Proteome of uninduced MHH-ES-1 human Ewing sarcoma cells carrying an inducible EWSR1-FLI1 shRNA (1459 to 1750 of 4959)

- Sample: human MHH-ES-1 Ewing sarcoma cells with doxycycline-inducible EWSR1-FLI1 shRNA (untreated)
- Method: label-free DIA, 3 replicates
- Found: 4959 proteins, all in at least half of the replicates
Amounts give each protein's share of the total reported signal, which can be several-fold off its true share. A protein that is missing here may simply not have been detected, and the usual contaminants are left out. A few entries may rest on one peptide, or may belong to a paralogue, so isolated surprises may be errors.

- GNL3 (Guanine nucleotide-binding protein-like 3) [Q9BVP2]: 88 ppm
- SUGP2 (SURP and G-patch domain-containing protein 2) [Q8IX01]: 88 ppm
- ARPC3 (Actin-related protein 2/3 complex subunit 3) [O15145]: 88 ppm
- RPL26 (Large ribosomal subunit protein uL24) [P61254]: 87 ppm
- TMED5 (Transmembrane emp24 domain-containing protein 5) [Q9Y3A6]: 87 ppm
- TOMM34 (Mitochondrial import receptor subunit TOM34) [Q15785]: 87 ppm
- EMSY (BRCA2-interacting transcriptional repressor EMSY) [Q7Z589]: 87 ppm
- RAB10 (Ras-related protein Rab-10) [P61026]: 87 ppm
- GNAI2 (Guanine nucleotide-binding protein G(i) subunit alpha-2) [P04899]: 87 ppm
- PPIF (Peptidyl-prolyl cis-trans isomerase F, mitochondrial) [P30405]: 87 ppm
- COPS5 (COP9 signalosome complex subunit 5) [Q92905]: 87 ppm
- DDX50 (ATP-dependent RNA helicase DDX50) [Q9BQ39]: 87 ppm
- VPS4B (Vacuolar protein sorting-associated protein 4B) [O75351]: 86 ppm
- WDR36 (WD repeat-containing protein 36) [Q8NI36]: 86 ppm
- CCT6B (T-complex protein 1 subunit zeta-2) [Q92526]: 86 ppm
- PITHD1 (PITH domain-containing protein 1) [Q9GZP4]: 86 ppm
- TIMM50 (Mitochondrial import inner membrane translocase subunit TIM50) [Q3ZCQ8]: 86 ppm
- SEH1L (Nucleoporin SEH1) [Q96EE3]: 86 ppm
- CNDP2 (Cytosolic non-specific dipeptidase) [Q96KP4]: 86 ppm
- USP10 (Ubiquitin carboxyl-terminal hydrolase 10) [Q14694]: 86 ppm
- HNRNPLL (Heterogeneous nuclear ribonucleoprotein L-like) [Q8WVV9]: 86 ppm
- RBM34 (RNA-binding protein 34) [P42696]: 86 ppm
- SUCLG1 (Succinate--CoA ligase [ADP/GDP-forming] subunit alpha, mitochondrial) [P53597]: 86 ppm
- MRPS2 (Small ribosomal subunit protein uS2m) [Q9Y399]: 86 ppm
- WBP11 (WW domain-binding protein 11) [Q9Y2W2]: 86 ppm
- PYCR1 (Pyrroline-5-carboxylate reductase 1, mitochondrial) [P32322]: 86 ppm
- ZNF207 (BUB3-interacting and GLEBS motif-containing protein ZNF207) [O43670]: 86 ppm
- NOC2L (Nucleolar complex protein 2 homolog) [Q9Y3T9]: 85 ppm
- MIER1 (Mesoderm induction early response protein 1) [Q8N108]: 85 ppm
- ADAM17 (Disintegrin and metalloproteinase domain-containing protein 17) [P78536]: 85 ppm
- ZFYVE16 (Zinc finger FYVE domain-containing protein 16) [Q7Z3T8]: 85 ppm
- NAA25 (N-alpha-acetyltransferase 25, NatB auxiliary subunit) [Q14CX7]: 85 ppm
- NANS (N-acetylneuraminate-9-phosphate synthase) [Q9NR45]: 85 ppm
- EIF3K (Eukaryotic translation initiation factor 3 subunit K) [Q9UBQ5]: 85 ppm
- MTOR (Serine/threonine-protein kinase mTOR) [P42345]: 85 ppm
- WASHC5 (WASH complex subunit 5) [Q12768]: 85 ppm
- ANKFY1 (Rabankyrin-5) [Q9P2R3]: 85 ppm
- TIPARP (Protein mono-ADP-ribosyltransferase TIPARP) [Q7Z3E1]: 85 ppm
- SGTA (Small glutamine-rich tetratricopeptide repeat-containing protein alpha) [O43765]: 85 ppm
- TBXAS1 (Thromboxane-A synthase) [P24557]: 85 ppm
- ALDH4A1 (Delta-1-pyrroline-5-carboxylate dehydrogenase, mitochondrial) [P30038]: 85 ppm
- PADI2 (Protein-arginine deiminase type-2) [Q9Y2J8]: 84 ppm
- SMARCB1 (SWI/SNF-related matrix-associated actin-dependent regulator of chromatin subfamily B member 1) [Q12824]: 84 ppm
- PSMB6 (Proteasome subunit beta type-6) [P28072]: 84 ppm
- GAA (Lysosomal alpha-glucosidase) [P10253]: 84 ppm
- GLUD1 (Glutamate dehydrogenase 1, mitochondrial) [P00367]: 84 ppm
- PDCD6 (Programmed cell death protein 6) [O75340]: 84 ppm
- ATP5MK (ATP synthase F(0) complex subunit k, mitochondrial) [Q96IX5]: 84 ppm
- DST (Dystonin) [Q03001]: 84 ppm
- ARPC5 (Actin-related protein 2/3 complex subunit 5) [O15511]: 84 ppm
- NUP43 (Nucleoporin Nup43) [Q8NFH3]: 84 ppm
- NUSAP1 (Nucleolar and spindle-associated protein 1) [Q9BXS6]: 84 ppm
- TRMT10C (tRNA methyltransferase 10 homolog C) [Q7L0Y3]: 84 ppm
- NDUFB11 (NADH dehydrogenase [ubiquinone] 1 beta subcomplex subunit 11, mitochondrial) [Q9NX14]: 84 ppm
- ECH1 (Delta(3,5)-Delta(2,4)-dienoyl-CoA isomerase, mitochondrial) [Q13011]: 84 ppm
- PLXNB2 (Plexin-B2) [O15031]: 84 ppm
- RBM28 (RNA-binding protein 28) [Q9NW13]: 83 ppm
- DNAJC2 (DnaJ homolog subfamily C member 2) [Q99543]: 83 ppm
- ELOC (Elongin-C) [Q15369]: 83 ppm
- IDI1 (Isopentenyl-diphosphate Delta-isomerase 1) [Q13907]: 83 ppm
- UBE2M (NEDD8-conjugating enzyme Ubc12) [P61081]: 83 ppm
- FXR2 (RNA-binding protein FXR2) [P51116]: 83 ppm
- OXCT1 (Succinyl-CoA:3-ketoacid coenzyme A transferase 1, mitochondrial) [P55809]: 83 ppm
- MYG1 (MYG1 exonuclease) [Q9HB07]: 82 ppm
- EIF5 (Eukaryotic translation initiation factor 5) [P55010]: 82 ppm
- RSU1 (Ras suppressor protein 1) [Q15404]: 82 ppm
- SKIC8 (Superkiller complex protein 8) [Q9GZS3]: 82 ppm
- TJAP1 (Tight junction-associated protein 1) [Q5JTD0]: 82 ppm
- BYSL (Bystin) [Q13895]: 82 ppm
- PRPS1 (Ribose-phosphate pyrophosphokinase 1) [P60891]: 82 ppm
- PHIP (PH-interacting protein) [Q8WWQ0]: 81 ppm
- CLASP1 (CLIP-associating protein 1) [Q7Z460]: 81 ppm
- GAR1 (H/ACA ribonucleoprotein complex subunit 1) [Q9NY12]: 81 ppm
- GFUS (GDP-L-fucose synthase) [Q13630]: 81 ppm
- ZC3H14 (Zinc finger CCCH domain-containing protein 14) [Q6PJT7]: 81 ppm
- PTPA (Serine/threonine-protein phosphatase 2A activator) [Q15257]: 81 ppm
- ARHGAP1 (Rho GTPase-activating protein 1) [Q07960]: 81 ppm
- BMS1 (Ribosome biogenesis protein BMS1 homolog) [Q14692]: 81 ppm
- CLPP (ATP-dependent Clp protease proteolytic subunit, mitochondrial) [Q16740]: 81 ppm
- EXOSC10 (Exosome complex component 10) [Q01780]: 81 ppm
- MMUT (Methylmalonyl-CoA mutase, mitochondrial) [P22033]: 81 ppm
- TRA2A (Transformer-2 protein homolog alpha) [Q13595]: 81 ppm
- GIT2 (ARF GTPase-activating protein GIT2) [Q14161]: 80 ppm
- FAM98B (Protein FAM98B) [Q52LJ0]: 80 ppm
- GNB2 (Guanine nucleotide-binding protein G(I)/G(S)/G(T) subunit beta-2) [P62879]: 80 ppm
- SPCS2 (Signal peptidase complex subunit 2) [Q15005]: 80 ppm
- RELA (Transcription factor p65) [Q04206]: 80 ppm
- PCBP3 (Poly(rC)-binding protein 3) [P57721]: 80 ppm
- KIF4A (Chromosome-associated kinesin KIF4A) [O95239]: 80 ppm
- TBC1D9B (TBC1 domain family member 9B) [Q66K14]: 80 ppm
- PRPF31 (U4/U6 small nuclear ribonucleoprotein Prp31) [Q8WWY3]: 80 ppm
- ADK (Adenosine kinase) [P55263]: 80 ppm
- COPG2 (Coatomer subunit gamma-2) [Q9UBF2]: 80 ppm
- MYO7A (Unconventional myosin-VIIa) [Q13402]: 80 ppm
- DMD (Dystrophin) [P11532]: 80 ppm
- RAD21 (Double-strand-break repair protein rad21 homolog) [O60216]: 80 ppm
- TM9SF3 (Transmembrane 9 superfamily member 3) [Q9HD45]: 80 ppm
- PRCP (Lysosomal Pro-X carboxypeptidase) [P42785]: 80 ppm
- CPSF2 (Cleavage and polyadenylation specificity factor subunit 2) [Q9P2I0]: 80 ppm
- CAPG (Macrophage-capping protein) [P40121]: 80 ppm
- MPST (3-mercaptopyruvate sulfurtransferase) [P25325]: 80 ppm
- ZW10 (Centromere/kinetochore protein zw10 homolog) [O43264]: 79 ppm
- AASDHPPT (L-aminoadipate-semialdehyde dehydrogenase-phosphopantetheinyl transferase) [Q9NRN7]: 79 ppm
- CHTOP (Chromatin target of PRMT1 protein) [Q9Y3Y2]: 79 ppm
- SNRPF (Small nuclear ribonucleoprotein F) [P62306]: 79 ppm
- NIPSNAP2 (Protein NipSnap homolog 2) [O75323]: 79 ppm
- SRSF4 (Serine/arginine-rich splicing factor 4) [Q08170]: 79 ppm
- HSPA14 (Heat shock 70 kDa protein 14) [Q0VDF9]: 79 ppm
- PTPRF (Receptor-type tyrosine-protein phosphatase F) [P10586]: 79 ppm
- FKBP2 (Peptidyl-prolyl cis-trans isomerase FKBP2) [P26885]: 79 ppm
- UFM1 (Ubiquitin-fold modifier 1) [P61960]: 78 ppm
- ARHGDIB (Rho GDP-dissociation inhibitor 2) [P52566]: 78 ppm
- BLVRB (Flavin reductase (NADPH)) [P30043]: 78 ppm
- AGPS (Alkyldihydroxyacetonephosphate synthase, peroxisomal) [O00116]: 78 ppm
- TAF15 (TATA-binding protein-associated factor 2N) [Q92804]: 78 ppm
- SKIC2 (Superkiller complex protein 2) [Q15477]: 78 ppm
- GTF2H1 (General transcription factor IIH subunit 1) [P32780]: 78 ppm
- MYEF2 (Myelin expression factor 2) [Q9P2K5]: 78 ppm
- TMOD3 (Tropomodulin-3) [Q9NYL9]: 78 ppm
- CLPTM1 (Putative lipid scramblase CLPTM1) [O96005]: 78 ppm
- TSPO (Translocator protein) [P30536]: 78 ppm
- RPA3 (Replication protein A 14 kDa subunit) [P35244]: 78 ppm
- HTATSF1 (17S U2 SnRNP complex component HTATSF1) [O43719]: 78 ppm
- EPS15L1 (Epidermal growth factor receptor substrate 15-like 1) [Q9UBC2]: 78 ppm
- UBE2O ((E3-independent) E2 ubiquitin-conjugating enzyme) [Q9C0C9]: 77 ppm
- ARHGEF12 (Rho guanine nucleotide exchange factor 12) [Q9NZN5]: 77 ppm
- RBMX (RNA-binding motif protein, X chromosome) [P38159]: 77 ppm
- CYP51A1 (Lanosterol 14-alpha demethylase) [Q16850]: 77 ppm
- ARF5 (ADP-ribosylation factor 5) [P84085]: 77 ppm
- ENOPH1 (Enolase-phosphatase E1) [Q9UHY7]: 77 ppm
- PIN1 (Peptidyl-prolyl cis-trans isomerase NIMA-interacting 1) [Q13526]: 77 ppm
- TANC1 (Protein TANC1) [Q9C0D5]: 77 ppm
- OGFR (Opioid growth factor receptor) [Q9NZT2]: 77 ppm
- APOE (Apolipoprotein E) [P02649]: 77 ppm
- PTK7 (Inactive tyrosine-protein kinase 7) [Q13308]: 77 ppm
- SUCLA2 (Succinate--CoA ligase [ADP-forming] subunit beta, mitochondrial) [Q9P2R7]: 77 ppm
- TMEM109 (Voltage-gated monoatomic cation channel TMEM109) [Q9BVC6]: 76 ppm
- PPP2R2A (Serine/threonine-protein phosphatase 2A 55 kDa regulatory subunit B alpha isoform) [P63151]: 76 ppm
- AP1B1 (AP-1 complex subunit beta-1) [Q10567]: 76 ppm
- OSBPL8 (Oxysterol-binding protein-related protein 8) [Q9BZF1]: 76 ppm
- IFT25 (Intraflagellar transport protein 25 homolog) [Q9Y547]: 76 ppm
- FOCAD (Focadhesin) [Q5VW36]: 76 ppm
- WDR5 (WD repeat-containing protein 5) [P61964]: 76 ppm
- POGZ (Pogo transposable element with ZNF domain) [Q7Z3K3]: 76 ppm
- BAZ2A (Bromodomain adjacent to zinc finger domain protein 2A) [Q9UIF9]: 76 ppm
- NAA50 (N-alpha-acetyltransferase 50) [Q9GZZ1]: 76 ppm
- MORC2 (ATPase MORC2) [Q9Y6X9]: 76 ppm
- CHMP4B (Charged multivesicular body protein 4b) [Q9H444]: 76 ppm
- DDX19A (ATP-dependent RNA helicase DDX19A) [Q9NUU7]: 76 ppm
- PPP4C (Serine/threonine-protein phosphatase 4 catalytic subunit) [P60510]: 75 ppm
- DCPS (m7GpppX diphosphatase) [Q96C86]: 75 ppm
- NCAM2 (Neural cell adhesion molecule 2) [O15394]: 75 ppm
- IDH3A (Isocitrate dehydrogenase [NAD] subunit alpha, mitochondrial) [P50213]: 75 ppm
- ADD1 (Alpha-adducin) [P35611]: 75 ppm
- OSBP (Oxysterol-binding protein 1) [P22059]: 75 ppm
- NCAPD3 (Condensin-2 complex subunit D3) [P42695]: 75 ppm
- ADPRS (ADP-ribosylhydrolase ARH3) [Q9NX46]: 75 ppm
- PLOD3 (Multifunctional procollagen lysine hydroxylase and glycosyltransferase LH3) [O60568]: 75 ppm
- HSDL2 (Hydroxysteroid dehydrogenase-like protein 2) [Q6YN16]: 75 ppm
- UBXN4 (UBX domain-containing protein 4) [Q92575]: 75 ppm
- PUM3 (Pumilio homolog 3) [Q15397]: 75 ppm
- CYP4F22 (Ultra-long-chain fatty acid omega-hydroxylase) [Q6NT55]: 75 ppm
- RAB1B (Ras-related protein Rab-1B) [Q9H0U4]: 74 ppm
- TXNDC5 (Thioredoxin domain-containing protein 5) [Q8NBS9]: 74 ppm
- LIG1 (DNA ligase 1) [P18858]: 74 ppm
- POLD1 (DNA polymerase delta catalytic subunit) [P28340]: 74 ppm
- CCDC88A (Girdin) [Q3V6T2]: 74 ppm
- SF3B6 (Splicing factor 3B subunit 6) [Q9Y3B4]: 74 ppm
- SAFB2 (Scaffold attachment factor B2) [Q14151]: 74 ppm
- FABP5 (Fatty acid-binding protein 5) [Q01469]: 74 ppm
- SEC61A1 (Protein transport protein Sec61 subunit alpha isoform 1) [P61619]: 74 ppm
- PGM2L1 (Glucose 1,6-bisphosphate synthase) [Q6PCE3]: 74 ppm
- MAD2L1 (Mitotic spindle assembly checkpoint protein MAD2A) [Q13257]: 74 ppm
- PGK2 (Phosphoglycerate kinase 2) [P07205]: 74 ppm
- ADAM15 (Disintegrin and metalloproteinase domain-containing protein 15) [Q13444]: 74 ppm
- CPT2 (Carnitine O-palmitoyltransferase 2, mitochondrial) [P23786]: 74 ppm
- PDCD4 (Programmed cell death protein 4) [Q53EL6]: 74 ppm
- ATR (Serine/threonine-protein kinase ATR) [Q13535]: 74 ppm
- MAVS (Mitochondrial antiviral-signaling protein) [Q7Z434]: 74 ppm
- PM20D2 (Xaa-Arg dipeptidase) [Q8IYS1]: 74 ppm
- AKR1C3 (Aldo-keto reductase family 1 member C3) [P42330]: 74 ppm
- RFC4 (Replication factor C subunit 4) [P35249]: 74 ppm
- DNAJC11 (DnaJ homolog subfamily C member 11) [Q9NVH1]: 74 ppm
- NDUFA4 (Cytochrome c oxidase subunit NDUFA4) [O00483]: 74 ppm
- FKBP8 (Peptidyl-prolyl cis-trans isomerase FKBP8) [Q14318]: 74 ppm
- KIF2A (Kinesin-like protein KIF2A) [O00139]: 74 ppm
- PPFIA1 (Liprin-alpha-1) [Q13136]: 73 ppm
- RBBP5 (Retinoblastoma-binding protein 5) [Q15291]: 73 ppm
- PPAT (Amidophosphoribosyltransferase) [Q06203]: 73 ppm
- UBE3A (Ubiquitin-protein ligase E3A) [Q05086]: 73 ppm
- CCDC6 (Coiled-coil domain-containing protein 6) [Q16204]: 73 ppm
- CDK5RAP3 (CDK5 regulatory subunit-associated protein 3) [Q96JB5]: 73 ppm
- CUL1 (Cullin-1) [Q13616]: 73 ppm
- DIS3 (Exosome complex exonuclease RRP44) [Q9Y2L1]: 73 ppm
- YRDC (Threonylcarbamoyl-AMP synthase) [Q86U90]: 73 ppm
- VAPB (Vesicle-associated membrane protein-associated protein B/C) [O95292]: 73 ppm
- COLGALT1 (Procollagen galactosyltransferase 1) [Q8NBJ5]: 73 ppm
- PPP4R1 (Serine/threonine-protein phosphatase 4 regulatory subunit 1) [Q8TF05]: 73 ppm
- FAM98A (Protein FAM98A) [Q8NCA5]: 72 ppm
- PAF1 (RNA polymerase II-associated factor 1 homolog) [Q8N7H5]: 72 ppm
- PBK (Lymphokine-activated killer T-cell-originated protein kinase) [Q96KB5]: 72 ppm
- NCOA5 (Nuclear receptor coactivator 5) [Q9HCD5]: 72 ppm
- NUP88 (Nuclear pore complex protein Nup88) [Q99567]: 72 ppm
- BIRC6 (Dual E2 ubiquitin-conjugating enzyme/E3 ubiquitin-protein ligase BIRC6) [Q9NR09]: 72 ppm
- CAST (Calpastatin) [P20810]: 72 ppm
- ANKHD1 (Ankyrin repeat and KH domain-containing protein 1) [Q8IWZ3]: 72 ppm
- NUCB1 (Nucleobindin-1) [Q02818]: 72 ppm
- ADRM1 (Proteasomal ubiquitin receptor ADRM1) [Q16186]: 72 ppm
- OGT (UDP-N-acetylglucosamine--peptide N-acetylglucosaminyltransferase 110 kDa subunit) [O15294]: 72 ppm
- RAE1 (mRNA export factor RAE1) [P78406]: 72 ppm
- COASY (Bifunctional coenzyme A synthase) [Q13057]: 72 ppm
- GMPR2 (GMP reductase 2) [Q9P2T1]: 72 ppm
- CHLSN (Protein cholesin) [Q9BRJ6]: 72 ppm
- MRPL4 (Large ribosomal subunit protein uL4m) [Q9BYD3]: 72 ppm
- NCAPH (Condensin complex subunit 2) [Q15003]: 71 ppm
- NCDN (Neurochondrin) [Q9UBB6]: 71 ppm
- CAB39 (Calcium-binding protein 39) [Q9Y376]: 71 ppm
- DIDO1 (Death-inducer obliterator 1) [Q9BTC0]: 71 ppm
- IK (Protein Red) [Q13123]: 71 ppm
- PGM3 (Phosphoacetylglucosamine mutase) [O95394]: 71 ppm
- DDX24 (ATP-dependent RNA helicase DDX24) [Q9GZR7]: 71 ppm
- PTK2 (Focal adhesion kinase 1) [Q05397]: 71 ppm
- PTPN13 (Tyrosine-protein phosphatase non-receptor type 13) [Q12923]: 71 ppm
- SNRPB2 (U2 small nuclear ribonucleoprotein B'') [P08579]: 71 ppm
- CTR9 (RNA polymerase-associated protein CTR9 homolog) [Q6PD62]: 71 ppm
- SSR3 (Translocon-associated protein subunit gamma) [Q9UNL2]: 71 ppm
- TNPO2 (Transportin-2) [O14787]: 71 ppm
- ARFGAP2 (ADP-ribosylation factor GTPase-activating protein 2) [Q8N6H7]: 71 ppm
- PALLD (Palladin) [Q8WX93]: 71 ppm
- SBDS (Ribosome maturation protein SBDS) [Q9Y3A5]: 71 ppm
- CRNKL1 (Crooked neck-like protein 1) [Q9BZJ0]: 70 ppm
- PIK3C3 (Phosphatidylinositol 3-kinase catalytic subunit type 3) [Q8NEB9]: 70 ppm
- GTPBP1 (GTP-binding protein 1) [O00178]: 70 ppm
- DNAJC13 (DnaJ homolog subfamily C member 13) [O75165]: 70 ppm
- CSK (Tyrosine-protein kinase CSK) [P41240]: 70 ppm
- RALGAPB (Ral GTPase-activating protein subunit beta) [Q86X10]: 70 ppm
- VAMP3 (Vesicle-associated membrane protein 3) [Q15836]: 70 ppm
- CNIH4 (Protein cornichon homolog 4) [Q9P003]: 70 ppm
- MOGS (Mannosyl-oligosaccharide glucosidase) [Q13724]: 70 ppm
- TMEM33 (Transmembrane protein 33) [P57088]: 70 ppm
- TRIP11 (Thyroid receptor-interacting protein 11) [Q15643]: 70 ppm
- EEF1E1 (Eukaryotic translation elongation factor 1 epsilon-1) [O43324]: 70 ppm
- DIP2B (Disco-interacting protein 2 homolog B) [Q9P265]: 70 ppm
- PUS1 (Pseudouridylate synthase 1 homolog) [Q9Y606]: 69 ppm
- PLPBP (Pyridoxal phosphate homeostasis protein) [O94903]: 69 ppm
- SACM1L (Phosphatidylinositol-3-phosphatase SAC1) [Q9NTJ5]: 69 ppm
- ANK2 (Ankyrin-2) [Q01484]: 69 ppm
- YTHDF2 (YTH domain-containing family protein 2) [Q9Y5A9]: 69 ppm
- KAT7 (Histone acetyltransferase KAT7) [O95251]: 69 ppm
- H1-0 (Histone H1.0) [P07305]: 69 ppm
- MRI1 (Methylthioribose-1-phosphate isomerase) [Q9BV20]: 69 ppm
- LSS (Lanosterol synthase) [P48449]: 69 ppm
- ICAM1 (Intercellular adhesion molecule 1) [P05362]: 69 ppm
- RABEP1 (Rab GTPase-binding effector protein 1) [Q15276]: 69 ppm
- RPS28 (Small ribosomal subunit protein eS28) [P62857]: 69 ppm
- NPM3 (Nucleoplasmin-3) [O75607]: 69 ppm
- PDS5B (Sister chromatid cohesion protein PDS5 homolog B) [Q9NTI5]: 69 ppm
- EIF4G3 (Eukaryotic translation initiation factor 4 gamma 3) [O43432]: 69 ppm
- SRP9 (Signal recognition particle 9 kDa protein) [P49458]: 69 ppm
- METAP1 (Methionine aminopeptidase 1) [P53582]: 69 ppm
- ENO3 (Beta-enolase) [P13929]: 68 ppm
- USP11 (Ubiquitin carboxyl-terminal hydrolase 11) [P51784]: 68 ppm
- FBXO38 (F-box only protein 38) [Q6PIJ6]: 68 ppm
- DERL1 (Derlin-1) [Q9BUN8]: 68 ppm
- SDHB (Succinate dehydrogenase [ubiquinone] iron-sulfur subunit, mitochondrial) [P21912]: 68 ppm
- FAF1 (FAS-associated factor 1) [Q9UNN5]: 68 ppm
- LASP1 (LIM and SH3 domain protein 1) [Q14847]: 68 ppm
- RTN3 (Reticulon-3) [O95197]: 68 ppm
- PLCG1 (1-phosphatidylinositol 4,5-bisphosphate phosphodiesterase gamma-1) [P19174]: 68 ppm
- AAAS (Aladin) [Q9NRG9]: 68 ppm
- FBXO22 (F-box only protein 22) [Q8NEZ5]: 68 ppm
- MEMO1 (Protein MEMO1) [Q9Y316]: 68 ppm
- RCN2 (Reticulocalbin-2) [Q14257]: 68 ppm
- RRM2 (Ribonucleoside-diphosphate reductase subunit M2) [P31350]: 68 ppm
- MPI (Mannose-6-phosphate isomerase) [P34949]: 68 ppm
- INF2 (Inverted formin-2) [Q27J81]: 68 ppm
- SLC25A6 (ADP/ATP translocase 3) [P12236]: 68 ppm
- HEATR5B (HEAT repeat-containing protein 5B) [Q9P2D3]: 68 ppm
- TATDN1 (Deoxyribonuclease TATDN1) [Q6P1N9]: 68 ppm
- ZNF532 (Zinc finger protein 532) [Q9HCE3]: 68 ppm
- MFF (Mitochondrial fission factor) [Q9GZY8]: 68 ppm
- LACTB2 (Endoribonuclease LACTB2) [Q53H82]: 67 ppm
- MYO9B (Unconventional myosin-IXb) [Q13459]: 67 ppm
- RANBP3 (Ran-binding protein 3) [Q9H6Z4]: 67 ppm
- NIBAN2 (Protein Niban 2) [Q96TA1]: 67 ppm
- TJP2 (Tight junction protein 2) [Q9UDY2]: 67 ppm
- ERF (ETS domain-containing transcription factor ERF) [P50548]: 67 ppm
- DSG2 (Desmoglein-2) [Q14126]: 67 ppm
- PGM2 (Phosphopentomutase) [Q96G03]: 67 ppm
- NAGK (N-acetyl-D-glucosamine kinase) [Q9UJ70]: 67 ppm
- RHOA (Transforming protein RhoA) [P61586]: 67 ppm
- DTYMK (Thymidylate kinase) [P23919]: 67 ppm